Title: Homo sapiens C1QC – Complement C1q subcomponent subunit C (entries 1 to 152 of 304)

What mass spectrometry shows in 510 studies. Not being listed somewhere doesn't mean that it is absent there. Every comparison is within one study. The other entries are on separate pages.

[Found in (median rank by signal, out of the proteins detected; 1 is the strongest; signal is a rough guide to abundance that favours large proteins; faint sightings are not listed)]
- aortic valve  #20 of 3800 (1 study)
- articular cartilage  #84 of 3800 (2 studies, 40 to 130)
- surgical drain fluid  #61 of 1700 (1 study)
- thoracic aorta  #160 of 6800 (1 study)
- intervertebral disc (Homo sapiens with Mycobacterium tuberculosis)  #78 of 1400 (1 study)
- drain fluid  #87 of 1500 (1 study)
- infected red blood cells (Plasmodium falciparum with Homo sapiens)  #100 of 1900 (1 study)
- femoral artery  #140 of 3600 (1 study)
- carotid artery  #140 of 1200 (2 studies, 97 to 170)
- blood plasma (Homo sapiens with Severe acute respiratory syndrome coronavirus 2)  #70 of 290 (1 study)
- skull bone marrow  #280 of 4300 (1 study)
- synovial fluid  #85 of 400 (2 studies, 72 to 98)
- blood serum  #76 of 320 (35 studies, middle half 64 to 89)
- arterial media  #110 of 670 (1 study)
- blood plasma  #76 of 320 (74 studies, middle half 63 to 90)
- intervertebral disc  #160 of 1400 (1 study)
- mural thrombus  #190 of 1700 (1 study)
- cartilage  #120 of 620 (1 study)
- sonicate fluid  #210 of 1900 (2 studies, 150 to 280)
- cerebrospinal fluid  #130 of 650 (33 studies, middle half 110 to 160)
- gingival crevicular fluid (Homo sapiens with microbial community)  #270 of 2500 (1 study)
- bile  #240 of 2000 (2 studies, 240 to 250)
- microglia  #470 of 7200 (1 study)
- seroma fluid  #80 of 210 (1 study)
- liver metastasis  #470 of 7000 (1 study)
- carotid atherosclerotic plaque  #310 of 3000 (2 studies, 100 to 520)
- follicular fluid  #140 of 590 (2 studies, 120 to 160)
- pancreatic tumor stroma  #260 of 1900 (1 study)
- wound fluid  #180 of 750 (1 study)
- infrarenal aorta  #320 of 2300 (1 study)
- gingival crevicular fluid  #200 of 880 (1 study)
- abdominal aorta  #170 of 600 (1 study)
- olfactory mucosa  #390 of 3300 (1 study)
- articular cartilage superficial zone  #76 of 120 (1 study)
- bronchoalveolar lavage fluid  #310 of 1800 (5 studies, 59 to 710)
- iPSC-derived macrophages  #640 of 7200 (2 studies, 410 to 860)
- lymph  #120 of 250 (1 study)
- dermal interstitial fluid  #280 of 1300 (1 study)
- outer annulus fibrosus  #310 of 1500 (1 study)
- cord blood plasma  #98 of 150 (1 study)
- inner annulus fibrosus  #270 of 970 (1 study)
- vertebral bone  #170 of 360 (1 study)
- subcutaneous adipose tissue  #570 of 3900 (2 studies, 540 to 600)
- amniotic fluid  #390 of 1700 (2 studies, 320 to 460)
- head and neck squamous cell carcinoma tumor  #910 of 9200 (1 study)
- pancreatic tumor  #700 of 5100 (4 studies, 400 to 1200)
- meninges  #520 of 2800 (2 studies, 260 to 770)
- exhaled breath condensate  #170 of 270 (1 study)
- adrenal gland  #820 of 6300 (3 studies, 790 to 1400)
- metastatic pancreatic ductal adenocarcinoma tumor  #860 of 7000 (1 study)
- kidney stone  #210 of 400 (1 study)
- thrombus  #440 of 1800 (2 studies, 140 to 740)
- skin  #640 of 3400 (10 studies, middle half 480 to 830)
- urinary bladder  #740 of 4600 (1 study)
- blood  #350 of 950 (3 studies, 210 to 1200)
- lung adenocarcinoma  #820 of 4800 (2 studies, 650 to 980)
- aqueous humor  #320 of 740 (6 studies, 240 to 690)
- mitral valve  #510 of 1900 (2 studies, 300 to 720)
- bile duct  #800 of 4600 (1 study)
- oral squamous cell carcinoma  #830 of 4600 (1 study)
- breast  #810 of 4200 (4 studies, 470 to 2400)
- peritoneum  #220 of 320 (1 study)
- visceral adipose tissue  #620 of 2400 (2 studies, 530 to 700)
- nasal secretions  #480 of 1400 (1 study)
- vestibular schwannoma  #300 of 530 (1 study)
- glioblastoma  #1100 of 6400 (3 studies, 890 to 2200)
- pelvis bone marrow  #990 of 5500 (1 study)
- left ventricle myocardium  #720 of 2800 (1 study)
- craniopharyngioma  #830 of 3600 (1 study)
- right atrial appendage  #870 of 3900 (1 study)
- fibroblastic foci  #620 of 2000 (2 studies, 600 to 640)
- ECRF24 cells  #800 of 3300 (1 study)
- medulloblastoma tumor  #1300 of 8300 (1 study)
- tonsil  #680 of 2200 (1 study)
- pancreatic stroma  #660 of 2000 (1 study)
- ovarian tumor  #1300 of 7300 (3 studies, 1000 to 1500)
- duodenum  #510 of 1200 (1 study)
- vitreous humor  #350 of 560 (3 studies, 240 to 390)
- vertebra bone marrow  #1100 of 5400 (1 study)
- lymph node perfusate  #580 of 1500 (1 study)
- left atrial appendage  #720 of 2200 (1 study)
- glomerulus  #800 of 2700 (2 studies, 440 to 1200)
- macrophages  #970 of 3600 (2 studies, 650 to 1300)
- gastric tumor stroma  #660 of 1500 (1 study)
- high-grade glioma  #990 of 3500 (2 studies, 780 to 1200)
- muscle-tendon tissue  #930 of 3000 (1 study)
- heart  #1100 of 4300 (2 studies, 810 to 1500)
- melanoma tumor  #900 of 2700 (1 study)
- sural nerve  #530 of 920 (1 study)
- colon submucosa/wall  #960 of 3000 (1 study)
- lung tumor  #1300 of 5100 (4 studies, 460 to 1400)
- skull  #1200 of 4200 (2 studies, 290 to 2000)
- anus  #910 of 2600 (1 study)
- glomeruli  #1100 of 3800 (2 studies, 860 to 1400)
- melanoma  #1400 of 6100 (2 studies, 670 to 2200)
- tear fluid  #940 of 2700 (4 studies, 560 to 1200)
- brainstem  #1200 of 4000 (1 study)
- trigeminal ganglion  #880 of 2300 (1 study)
- pancreas  #1400 of 5500 (4 studies, 1000 to 3300)
- monocyte-derived macrophages  #1400 of 5700 (4 studies, 53 to 2200)
- colon goblet cells  #1500 of 6800 (1 study)
- colon  #1100 of 3500 (8 studies, middle half 940 to 1400)
- appendix  #870 of 2000 (1 study)
- intestine  #1000 of 2600 (1 study)
- stratum corneum  #1200 of 3500 (1 study)
- ovary  #950 of 2300 (1 study)
- sputum  #640 of 960 (3 studies, 230 to 1500)
- temporal cortex  #1400 of 4800 (2 studies, 1300 to 1500)
- breast tumor  #1100 of 3100 (8 studies, middle half 620 to 1600)
- tear fluid and conjunctival cells  #680 of 1100 (1 study)
- uterine fluid  #1000 of 2400 (1 study)
- seminal vesicle  #900 of 1800 (1 study)
- left atrium  #1500 of 5300 (1 study)
- iPSC-derived microglia  #1500 of 4800 (4 studies, 280 to 3200)
- myocardium  #1100 of 2800 (1 study)
- anterior lens capsule  #1600 of 5500 (1 study)
- placenta  #1100 of 2500 (1 study)
- lymph node  #1000 of 2000 (1 study)
- colon mucosa  #1400 of 3700 (4 studies, 1100 to 2100)
- thyroid  #1100 of 2000 (2 studies, 840 to 1300)
- gingiva  #910 of 1400 (1 study)
- monocyte-derived dendritic cells  #1100 of 2100 (1 study)
- liver  #1700 of 4800 (17 studies, middle half 1200 to 2000)
- lung  #1400 of 3400 (9 studies, middle half 890 to 1800)
- frontal cortex  #1800 of 5500 (2 studies, 1600 to 2100)
- pelvis  #1800 of 5400 (1 study)
- temporal lobe  #1500 of 3800 (1 study)
- feces (microbial community with Homo sapiens)  #1000 of 1600 (1 study)
- ovarian carcinoma  #1700 of 4400 (1 study)
- endometrium  #1600 of 4000 (1 study)
- mature scar  #970 of 1400 (1 study)
- pancreatic tumor epithelium  #1500 of 3200 (1 study)
- glioblastoma tumor  #1500 of 3100 (1 study)
- colorectal tumor  #1700 of 4000 (5 studies, 1300 to 2300)
- jejunal mucosa  #2100 of 6400 (1 study)
- ascending colon  #1200 of 2300 (1 study)
- middle temporal gyrus  #1500 of 3200 (1 study)
- epithelium overlying fibroblastic foci  #1300 of 2500 (1 study)
- brain  #1900 of 5100 (3 studies, 1500 to 2000)
- skeletal muscle  #1500 of 3200 (5 studies, 980 to 2600)
- naive T cells  #1900 of 5400 (1 study)
- occipital artery  #1700 of 4200 (1 study)
- pleura  #2000 of 5500 (1 study)
- olfactory bulb  #1500 of 3000 (2 studies, 1100 to 1800)
- spleen  #1500 of 3200 (1 study)
- choroid plexus organoids  #2200 of 6300 (1 study)
- proximal colon  #1100 of 1600 (1 study)
- medulloblastoma  #2400 of 7700 (2 studies, 1300 to 3500)
- kidney  #1900 of 4600 (2 studies, 1100 to 2700)
- metastatic tumor  #1300 of 2100 (1 study)
- synovial membrane  #2400 of 7000 (1 study)
- sensorimotor cortex  #1600 of 3200 (1 study)